LOC100807342 Glyceraldehyde-3-phosphate dehydrogenase in Glycine max [C6TD56]

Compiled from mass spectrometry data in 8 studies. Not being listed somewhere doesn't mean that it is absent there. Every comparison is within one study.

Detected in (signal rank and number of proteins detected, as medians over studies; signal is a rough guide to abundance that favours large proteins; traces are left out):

radicle | #77 of 3100 (1 study)
root | #130 of 5500 (1 study)
tofu | #180 of 1300 (1 study)
alternative protein food | #900 of 4300 (1 study)
leaf | #1800 of 4500 (2 studies, 710 to 3000)
seed | #2100 of 3500 (1 study)

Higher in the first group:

first trifoliate leaves of soybean (Williams 82) seedlings grown hydroponically | low phosphate vs high phosphate | quantified only in Low phosphate (n=3)
roots including hypocotyl of 4-day-old soybean seedlings, flooding-tolerant mutant line | flooding (2 days) vs non-flooded, in mutant line | 1.6× (n=3)